**Drosophila melanogaster CG12562 – Aldose 1-epimerase**

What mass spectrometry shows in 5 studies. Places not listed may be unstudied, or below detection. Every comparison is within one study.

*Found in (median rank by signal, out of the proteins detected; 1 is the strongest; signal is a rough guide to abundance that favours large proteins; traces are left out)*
  whole body  no. 390 of 4300 (2 studies, 210 to 560)
  head  no. 1700 of 5100 (2 studies, 1100 to 2200)
  larva  no. 1900 of 5000 (1 study)
  prepupa  no. 2400 of 6900 (1 study)

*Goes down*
  Lsp2 RNAi vs lacZ RNAi control [adult female Drosophila melanogaster at day 4]: 1.7-fold (n=6)
  POLγ exonuclease-deficient mtDNA mutator vs tamas wild-type control [fat body of third instar Drosophila melanogaster larvae]: 1.6-fold (n=4)